## gltT – Proton/sodium-glutamate symport protein in Bacillus subtilis

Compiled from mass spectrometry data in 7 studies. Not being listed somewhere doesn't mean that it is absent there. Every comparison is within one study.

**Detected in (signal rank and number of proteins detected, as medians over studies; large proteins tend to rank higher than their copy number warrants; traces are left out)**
cultured cells [no. 740 of 1700 (6 studies, 350 to 940)]
pellicle biofilm [no. 1200 of 2500 (1 study)]

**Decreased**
Bacillus subtilis strain 168 (KM0) cells grown in mineral salt medium | 75 g/L surfactin (10 min) vs untreated | 1.5-fold (n=3)
Bacillus subtilis PY79 cells with clean deletion of rsbRA-rsbS and all other stressosome components | 3% ethanol (60 min) vs untreated, in stressosome deletion strain | 2.7-fold (n=3)
Bacillus subtilis PY79 cells with stop codons in rsbRA and rsbS and deletion of other stressosome components | 3% ethanol (60 min) vs untreated, in rsbRA/rsbS stop-codon strain | 2-fold (n=3)